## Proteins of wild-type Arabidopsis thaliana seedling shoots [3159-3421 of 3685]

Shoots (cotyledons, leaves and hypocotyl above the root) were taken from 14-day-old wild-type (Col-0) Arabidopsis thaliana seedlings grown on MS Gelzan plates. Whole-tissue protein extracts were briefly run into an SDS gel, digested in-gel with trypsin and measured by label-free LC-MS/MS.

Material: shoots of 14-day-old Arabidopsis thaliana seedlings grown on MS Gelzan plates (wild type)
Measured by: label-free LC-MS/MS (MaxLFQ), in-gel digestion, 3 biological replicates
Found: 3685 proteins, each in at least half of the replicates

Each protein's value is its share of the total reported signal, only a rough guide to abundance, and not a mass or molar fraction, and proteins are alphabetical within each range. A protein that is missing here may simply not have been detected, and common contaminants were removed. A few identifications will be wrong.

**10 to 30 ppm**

| gene name | protein id | name |
| --- | --- | --- |
| ABCF5 | Q9LV93 | ABC transporter F family member 5 |
| ABH1 | Q9SIU2 | Nuclear cap-binding protein subunit 1 |
| ACA1 | Q37145 | Calcium-transporting ATPase 1 |
| ACA10 | Q9SZR1 | Calcium-transporting ATPase 10, plasma membrane-type |
| ACA2 | O81108 | Calcium-transporting ATPase 2, plasma membrane-type |
| ALEU | Q8H166 | Thiol protease aleurain |
| AN | O23702 | C-terminal binding protein AN |
| ASG2 | Q94BQ3 | Protein ALTERED SEED GERMINATION 2 |
| At1g09870 | AT1G09870 | Multiple inositol polyphosphate phosphatase 1 |
| At1g10490 | Q9XIK4 | RNA cytidine acetyltransferase 1 |
| At1g11090 | AT1G11090 | (thale cress) hypothetical protein |
| At1g11360 | AT1G11360 | UspA domain-containing protein |
| At1g13190 | AT1G13190 | F3F19.21 protein |
| At1g20370 | AT1G20370 | F14O10.3 protein |
| At1g21080 | AT1G21080 | At1g21080/T22I11_9 |
| At1g22280 | Q9LME4 | Probable protein phosphatase 2C 9 |
| At1g24300 | AT1G24300 | GYF domain-containing protein |
| At1g27900 | Q93Y16 | Probable pre-mRNA-splicing factor ATP-dependent RNA helicase DEAH4 |
| At1g31850 | Q9C6S7 | Probable methyltransferase PMT20 |
| At1g42440 | AT1G42440 | At1g42440/F7F22_7 |
| At1g44835 | AT1G44835 | YbaK/aminoacyl-tRNA synthetase-associated domain-containing protein |
| At1g65820 | AT1G65820 | Glutathione S-transferase 3, mitochondrial |
| At1g69460 | Q8VY92 | Transmembrane emp24 domain-containing protein p24delta10 |
| At1g74640 | AT1G74640 | Alpha/beta-Hydrolases superfamily protein |
| At1g75210 | AT1G75210 | Cytosolic IMP-GMP specific 5-nucleotidase, putative |
| At2g28430 | AT2G28430 | At2g28430/T1B3.5 |
| At2g35810 | AT2G35810 | Ureidoglycolate hydrolase |
| At2g43590 | O24658 | Endochitinase At2g43590 |
| At2g44050 | O80575 | 6,7-dimethyl-8-ribityllumazine synthase, chloroplastic |
| At2g44580 | AT2G44580 | Zinc ion binding protein |
| At2g45060 | AT2G45060 | Alanine-tRNA ligase |
| At3g06530 | Q9C8Z4 | Uncharacterized protein At3g06530 |
| At3g08930 | Q9SR93 | LIMR family protein At3g08930 |
| At3g10840 | AT3G10840 | Alpha/beta-Hydrolases superfamily protein |
| At3g13800 | AT3G13800 | At3g13800 |
| At3g22980 | AT3G22980 | Elongation factor-like 1 |
| At3g25700 | AT3G25700 | Eukaryotic aspartyl protease family protein |
| At3g28460 | AT3G28460 | Methyltransferase |
| At3g44380 | AT3G44380 | Water stress and hypersensitive response domain-containing protein |
| At3g50370 | AT3G50370 | Uncharacterized protein |
| At3g52390 | AT3G52390 | At3g52390 |
| At3g58660 | AT3G58660 | (thale cress) hypothetical protein |
| At3g60340 | AT3G60340 | Palmitoyl-protein thioesterase 1 |
| At3g62820 | AT3G62820 | Pectinesterase inhibitor domain-containing protein |
| At4g31790 | O81769 | Probable diphthine methyl ester synthase |
| At4g37190 | AT4G37190 | Protein misato homolog 1 |
| At5g01390 | AT5G01390 | J domain-containing protein |
| At5g03370 | AT5G03370 | acylphosphatase |
| At5g05670 | AT5G05670 | Signal recognition particle receptor subunit beta |
| At5g07860 | AT5G07860 | HXXXD-type acyl-transferase family protein |
| At5g12110 | Q84WM9 | Elongation factor 1-beta 1 |
| At5g13560 | AT5G13560 | At5g13560 |
| At5g18200 | Q9FK51 | ADP-glucose phosphorylase |
| At5g18420 | AT5G18420 | CCR4-NOT transcription complex subunit 11 |
| At5g38640 | AT5G38640 | Translation initiation factor eIF2B subunit delta |
| At5g42220 | AT5G42220 | AT5g42220/K5J14_2 |
| At5g44400 | Q9FKU8 | Berberine bridge enzyme-like 26 |
| At5g52190 | AT5G52190 | At5g52190 |
| AtEH1 | AT1G20760 | Arabidopsis thaliana EH domain containing protein 1 |
| ATG3 | Q0WWQ1 | Autophagy-related protein 3 |
| ATJ15 | Q9ZSY2 | Chaperone protein dnaJ 15 |
| AUX1 | Q96247 | Auxin transporter protein 1 |
| BT1 | Q9SUV1 | Adenine nucleotide transporter BT1, chloroplastic/mitochondrial |
| CAMTA5 | O23463 | Calmodulin-binding transcription activator 5 |
| CDC48E | Q9LZF6 | Cell division control protein 48 homolog E |
| CIP1 | F4JZY1 | COP1-interactive protein 1 |
| CIPK8 | Q9STV4 | CBL-interacting serine/threonine-protein kinase 8 |
| CML13 | Q94AZ4 | Probable calcium-binding protein CML13 |
| COG1 | Q9FFF3 | Conserved oligomeric Golgi complex subunit 1 |
| COI1 | O04197 | Coronatine-insensitive protein 1 |
| COV1 | F4IUE7 | Protein CONTINUOUS VASCULAR RING 1 |
| CPSF100 | Q9LKF9 | Cleavage and polyadenylation specificity factor subunit 2 |
| CPSF73-I | Q9C952 | Cleavage and polyadenylation specificity factor subunit 3-I |
| CRSP | Q9LNU1 | CO(2)-response secreted protease |
| CTPS1 | AT1G30820 | CTP synthase 1 |
| CuAO | AT4G12290.1 | Copper Amine Oxidase |
| CUL4 | Q8LGH4 | Cullin-4 |
| CYP51G1 | Q9SAA9 | Sterol 14-demethylase |
| CYP71B26 | Q9LTL0 | Cytochrome P450 71B26 |
| D14 | Q9SQR3 | Strigolactone esterase D14 |
| DDB1A | Q9M0V3 | DNA damage-binding protein 1a |
| DER1 | Q8VZU9 | Derlin-1 |
| DJA6 | Q9SJZ7 | Chaperone protein dnaJ A6, chloroplastic |
| EMB2785 | AT2G31060 | EMBRYO DEFECTIVE 2785 |
| ETFA | Q9C6I6 | Electron transfer flavoprotein subunit alpha, mitochondrial |
| FAX1 | Q93V66 | Protein FATTY ACID EXPORT 1, chloroplastic |
| FPGS3 | Q8W035 | Folylpolyglutamate synthase |
| G6PD6 | Q9FJI5 | Glucose-6-phosphate 1-dehydrogenase 6, cytoplasmic |
| GPA1 | P18064 | Guanine nucleotide-binding protein alpha-1 subunit |
| GRV2 | F4IVL6 | DnaJ homolog subfamily C GRV2 |
| HDA6 | Q9FML2 | Histone deacetylase 6 |
| HIR2 | Q9CAR7 | Hypersensitive-induced response protein 2 |
| HOS1 | Q84JU6 | E3 ubiquitin-protein ligase HOS1 |
| HSP90-4 | O03986 | Heat shock protein 90-4 |
| HUP54 | AT4G27450 | HYPOXIA RESPONSE UNKNOWN PROTEIN 54 |
| IAP1 | AT1G18660 | IAN9-ASSOCIATED PROTEIN1 |
| IGMT5 | Q9SRD4 | Indole glucosinolate O-methyltransferase 5 |
| IMPA4 | O80480 | Importin subunit alpha-4 |
| KIN13A | Q940B8 | Kinesin-like protein KIN-13A |
| LIF2 | Q9ASP6 | Heterogeneous nuclear ribonucleoprotein Q |
| MORF1 | O49429 | Multiple organellar RNA editing factor 1, mitochondrial |
| MOS1 | Q9SB63 | Protein MODIFIER OF SNC1 1 |
| MRF1 | Q94BR1 | MA3 DOMAIN-CONTAINING TRANSLATION REGULATORY FACTOR 1 |
| MRPL11 | AT4G35490.1 | mitochondrial ribosomal protein L11 |
| MTERF8 | Q9FK23 | Transcription termination factor MTERF8, chloroplastic |
| NAA50 | AT5G11340 | N-terminal acetyltransferase 50 |
| NERD1 | AT3G51050 | NEW ENHANCER of ROOT DWARFISM1 |
| NOL | Q8LEU3 | Chlorophyll(ide) b reductase NOL, chloroplastic |
| NOP2A | Q9FG73 | 25S rRNA (cytosine-C(5))-methyltransferase NOP2A |
| NSN1 | Q9M8Z5 | Guanine nucleotide-binding protein-like NSN1 |
| P2 | Q39173 | NADP-dependent alkenal double bond reductase P2 |
| P58IPK | Q9LYW9 | DnaJ protein P58IPK homolog |
| PAL3 | P45725 | Phenylalanine ammonia-lyase 3 |
| PDLP3 | O22784 | Plasmodesmata-located protein 3 |
| PDR2 | Q9LT02 | Probable manganese-transporting ATPase PDR2 |
| PER30 | Q9LSY7 | Peroxidase 30 |
| PES | Q9LYK7 | Pescadillo homolog |
| PFD2 | Q9LJ98 | Prefoldin subunit 2 |
| PFK6 | Q9M076 | ATP-dependent 6-phosphofructokinase 6 |
| PGR3 | Q9SZ52 | Pentatricopeptide repeat-containing protein At4g31850, chloroplastic |
| PGRL1B | Q8GYC7 | PGR5-like protein 1B, chloroplastic |
| PHOX3 | F4K487 | Protein PHOX3 |
| PMD2 | Q9SHJ6 | Peroxisomal and mitochondrial division factor 2 |
| PME51 | Q9LXD9 | Probable pectinesterase/pectinesterase inhibitor 51 |
| PNM1 | Q9FME4 | Small ribosomal subunit protein mL104 (rPPR9) |
| PPA2 | P21216 | Soluble inorganic pyrophosphatase 2 |
| PPI1 | O23144 | Proton pump-interactor 1 |
| PPR4 | Q0WMY5 | Pentatricopeptide repeat-containing protein At5g04810, chloroplastic |
| PTI12 | O49339 | PTI1-like tyrosine-protein kinase 2 |
| PVA21 | Q9LVU1 | Vesicle-associated protein 2-1 |
| QS | Q9FGS4 | Quinolinate synthase, chloroplastic |
| RAF24 | O64768 | RAF-like serine/threonine-protein kinase 24 |
| RBP47B | Q0WW84 | Polyadenylate-binding protein RBP47B |
| RBX1A | Q940X7 | RING-box protein 1a |
| REM19 | Q9XIB5 | B3 domain-containing protein REM19 |
| RER1B | O48671 | Protein RER1B |
| RLM3 | AT4G16990.10 | RESISTANCE TO LEPTOSPHAERIA MACULANS 3, TIR-NBS16 |
| ROG2 | AT5G65950 | Response to Oligogalacturonide-2 |
| RRC1 | Q9C5J3 | Protein RRC1 |
| RRM1 | AT3G54760 | RNA recognition motif-containing protein 1 |
| RZ1A | Q9LIN3 | Glycine-rich RNA-binding protein RZ1A |
| SBE3 | D2WL32 | 1,4-alpha-glucan-branching enzyme 3, chloroplastic/amyloplastic |
| SBT1.3 | Q9FLI4 | Subtilisin-like protease SBT1.3 |
| SBT4.1 | F4IG09 | Subtilisin-like protease SBT4.1 |
| SDN3 | Q8RXK2 | Small RNA degrading nuclease 3 |
| SEC13A | Q9SRI1 | Protein transport protein SEC13 homolog A |
| SEC23A | Q84WV4 | Protein transport protein SEC23 A |
| SMC1 | Q6Q1P4 | Structural maintenance of chromosomes protein 1 |
| SMC3 | Q56YN8 | Structural maintenance of chromosomes protein 3 |
| SR34A | A2RVS6 | Serine/arginine-rich splicing factor SR34A |
| SRF7 | Q9LUL4 | Protein STRUBBELIG-RECEPTOR FAMILY 7 |
| STY46 | F4JTP5 | Serine/threonine-protein kinase STY46 |
| SYP51 | Q9SA23 | Syntaxin-51 |
| TAF15B | Q94KD0 | Transcription initiation factor TFIID subunit 15b |
| THO1 | Q93VM9 | THO complex subunit 1 |
| TOM2AH2 | Q93XY5 | Tetraspanin-18 |
| TOP1A | P30181 | DNA topoisomerase 1 alpha |
| TOT3 | AT5G14720 | MITOGEN-ACTIVATED PROTEIN KINASE KINASE KINASE KINASE4, TARGET OF TEMPERATURE3 |
| TPR3 | AT1G04190 | tetratricopeptide repeat 3 |
| TPS10 | O80738 | Probable alpha,alpha-trehalose-phosphate synthase [UDP-forming] 10 |
| TRAF1B | A8MQL1 | TNF receptor-associated factor homolog 1b |
| TRM2a | AT3G21300 | tRNA methyltransferase 2a |
| TRM7b | AT4G25730 | tRNA methyltransferase 7b |
| TS2 | Q9SSP5 | Threonine synthase 2, chloroplastic |
| UCH2 | O04482 | Ubiquitin carboxyl-terminal hydrolase 2 |
| UGT73B2 | Q94C57 | UDP-glucosyl transferase 73B2 |
| UGT73C5 | Q9ZQ94 | UDP-glycosyltransferase 73C5 |
| UGT75C1 | Q0WW21 | UDP-glycosyltransferase 75C1 |
| UGT80A2 | Q9M8Z7 | Sterol 3-beta-glucosyltransferase UGT80A2 |
| UGT86A1 | Q9SJL0 | UDP-glycosyltransferase 86A1 |
| UGT89B1 | Q9C9B0 | Flavonol 3-O-glucosyltransferase UGT89B1 |
| UXS2 | Q9LZI2 | UDP-glucuronic acid decarboxylase 2 |
| VPS11 | Q9SJ40 | Vacuolar protein-sorting-associated protein 11 homolog |
| WAK4 | Q9LMN6 | Wall-associated receptor kinase 4 |
| ZEU1 | Q0WW55 | Thymidylate kinase |

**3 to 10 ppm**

| gene | protein id | description |
| --- | --- | --- |
| AP3BA | Q9M2T1 | AP3-complex subunit beta-A |
| At1g14620 | AT1G14620 | Large ribosomal subunit protein mL46 |
| At1g50140 | AT1G50140 | P-loop containing nucleoside triphosphate hydrolases superfamily protein |
| At1g63810 | AT1G63810 | Nucleolar protein |
| At1g65030 | AT1G65030 | At1g65030 |
| At2g18940 | O64624 | Pentatricopeptide repeat-containing protein At2g18940, chloroplastic |
| At2g33845 | AT2G33845 | Expressed protein |
| At2g34357 | AT2G34357 | ARM repeat superfamily protein |
| At2g39670 | AT2G39670 | Radical SAM superfamily protein |
| At2g47640 | AT2G47640 | Small nuclear ribonucleoprotein Sm D2 |
| At3g02510 | AT3G02510 | Regulator of chromosome condensation (RCC1) family protein |
| At3g12640 | AT3G12640 | RNA binding (RRM/RBD/RNP motifs) family protein |
| At4g21110 | AT4G21110 | AT4g21110/F7J7_50 |
| At4g22485 | AT4G22485 | Bifunctional inhibitor/lipid-transfer protein/seed storage 2S albumin superfamily protein |
| At4g28360 | AT4G28360 | Large ribosomal subunit protein uL22c |
| At4g31570 | AT4G31570 | Nucleoporin |
| At4g32285 | Q8S9J8 | Probable clathrin assembly protein At4g32285 |
| At4g38370 | AT4G38370 | Phosphoglycerate mutase family protein |
| At5g02050 | AT5G02050 | At5g02050 |
| At5g06830 | Q9FG23 | CDK5RAP3 protein homolog |
| At5g13720 | AT5G13720 | Uncharacterized protein At5g13720 |
| At5g37475 | AT5G37475 | Eukaryotic translation initiation factor 3 subunit J |
| At5g45510 | Q8VZC7 | Probable disease resistance protein At5g45510 |
| At5g58090 | Q93Z08 | Glucan endo-1,3-beta-glucosidase 6 |
| At5g60460 | AT5G60460 | Protein transport protein Sec61 subunit beta |
| ATMAP4K | AT1G53165.1 |  |
| BCHC2 | F4IG73 | BEACH domain-containing protein C2 |
| BIG2 | Q9LZX8 | Brefeldin A-inhibited guanine nucleotide-exchange protein 2 |
| CINV2 | Q67XD9 | Alkaline/neutral invertase CINV2 |
| CIPK9 | Q9MAM1 | CBL-interacting serine/threonine-protein kinase 9 |
| CKL13 | Q5XF24 | Casein kinase 1-like protein 13 |
| CLSC5 | Q8RWB7 | Probable methyltransferase At1g29790 |
| COG4 | Q8L838 | Conserved oligomeric Golgi complex subunit 4 |
| CRK17 | Q8L710 | Cysteine-rich receptor-like protein kinase 17 |
| CWINV1 | Q43866 | Beta-fructofuranosidase, insoluble isoenzyme CWINV1 |
| CYP65 | Q9FJX0 | Peptidyl-prolyl cis-trans isomerase CYP65 |
| CYP71B28 | Q9SAE3 | Cytochrome P450 71B28 |
| DCAF1 | Q9M086 | DDB1- and CUL4-associated factor homolog 1 |
| DSK2B | Q9SII8 | Ubiquitin domain-containing protein DSK2b |
| ECH | Q8LEK2 | Golgi apparatus membrane protein-like protein ECHIDNA |
| EMB1796 | Q9M3A8 | Pentatricopeptide repeat-containing protein At3g49240, mitochondrial |
| ESP3 | Q8VY00 | Pre-mRNA-splicing factor ATP-dependent RNA helicase DEAH1 |
| EXL4 | Q9FY71 | Protein EXORDIUM-like 4 |
| FHIT | F4KEV7 | Bifunctional bis(5'-adenosyl)-triphosphatase/adenylylsulfatase FHIT |
| FKBP13 | Q9SCY2 | Peptidyl-prolyl cis-trans isomerase FKBP13, chloroplastic |
| FPS2 | Q43315 | Farnesyl pyrophosphate synthase 2 |
| GRH1 | Q9ZR12 | GRR1-like protein 1 |
| GRP23 | Q9SY69 | Pentatricopeptide repeat-containing protein At1g10270 |
| GSTF12 | Q9FE46 | Glutathione S-transferase F12 |
| IMPA1 | Q96321 | Importin subunit alpha-1 |
| IPMS2 | Q9C550 | 2-isopropylmalate synthase 2, chloroplastic |
| IREH1 | F4J6F6 | Probable serine/threonine protein kinase IREH1 |
| ITPK4 | O80568 | Inositol 1,3,4-trisphosphate 5/6-kinase 4 |
| KAPP | P46014 | Protein phosphatase 2C 70 |
| KCS9 | Q9SIX1 | 3-ketoacyl-CoA synthase 9 |
| KDSB | Q9C920 | 3-deoxy-manno-octulosonate cytidylyltransferase, mitochondrial |
| KEG | Q9FY48 | E3 ubiquitin-protein ligase KEG |
| KEU | Q9C5X3 | SNARE-interacting protein KEULE |
| LCMT1 | Q8VY08 | Leucine carboxyl methyltransferase 1 homolog |
| LECRK41 | O80939 | L-type lectin-domain containing receptor kinase IV.1 |
| M3KE1 | Q9LJD8 | MAP3K epsilon protein kinase 1 |
| MPK3 | Q39023 | Mitogen-activated protein kinase 3 |
| NMT1 | Q9FR44 | Phosphoethanolamine N-methyltransferase 1 |
| NPF8.1 | Q9M390 | Protein NRT1/ PTR FAMILY 8.1 |
| NUP85 | Q8RXH2 | Nuclear pore complex protein NUP85 |
| PCBER1 | Q9T030 | Phenylcoumaran benzylic ether reductase 1 |
| PDE318 | AT1G80770.2 | pigment defective 318 |
| PEX11E | Q84JW1 | Peroxisomal membrane protein 11E |
| PNP2 | Q9S7G6 | Polyribonucleotide nucleotidyltransferase 2, mitochondrial |
| PPC6-1 | Q9M8R7 | Probable protein phosphatase 2C 33 |
| PRMT10 | Q9MAT5 | Protein arginine N-methyltransferase PRMT10 |
| RBOHD | Q9FIJ0 | Respiratory burst oxidase homolog protein D |
| RER3 | Q9C9Z2 | Protein RETICULATA-RELATED 3, chloroplastic |
| RH39 | Q56X76 | DEAD-box ATP-dependent RNA helicase 39 |
| RLT1 | F4HY56 | Homeobox-DDT domain protein RLT1 |
| RSZ22A | Q9SJA6 | Serine/arginine-rich splicing factor RSZ22A |
| RTNLB8 | Q9SS37 | Reticulon-like protein B8 |
| SAE1B | AT5G50580.1 | SUMO-activating enzyme 1B |
| SBT1.5 | Q9LUM3 | Subtilisin-like protease SBT1.5 |
| SDF2 | Q93ZE8 | Stromal cell-derived factor 2-like protein |
| SGR6 | F4IP13 | Protein SHOOT GRAVITROPISM 6 |
| SYP121 | Q9ZSD4 | Syntaxin-121 |
| UGT85A2 | Q9ZWJ3 | UDP-glycosyltransferase 85A2 |
| VHA-a2 | Q9SJT7 | V-type proton ATPase subunit a2 |
| VIP2 | Q9FPW4 | Probable NOT transcription complex subunit VIP2 |
| VIR | F4J8G7 | Protein virilizer homolog |
| XBAT35 | Q4FE47 | Putative E3 ubiquitin-protein ligase XBAT35 |
| XPO4 | AT3G04490 |  |